Xenopus tropicalis Actin-related protein 2 (actr2) [Q5BL41]

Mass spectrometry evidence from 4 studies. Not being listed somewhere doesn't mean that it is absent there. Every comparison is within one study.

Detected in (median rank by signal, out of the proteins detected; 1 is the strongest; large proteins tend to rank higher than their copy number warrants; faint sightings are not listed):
  toe tip with claw; no. 380 of 2100 (1 study)
  back skin; no. 440 of 2100 (1 study)
  toe tip; no. 500 of 2300 (1 study)
  stratum corneum; no. 180 of 290 (1 study)
  embryo; no. 550 of 1900 (1 study)

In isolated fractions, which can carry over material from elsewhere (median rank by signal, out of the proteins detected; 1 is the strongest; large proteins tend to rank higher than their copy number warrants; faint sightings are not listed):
  skin, stratum corneum; no. 310 of 1200 (1 study)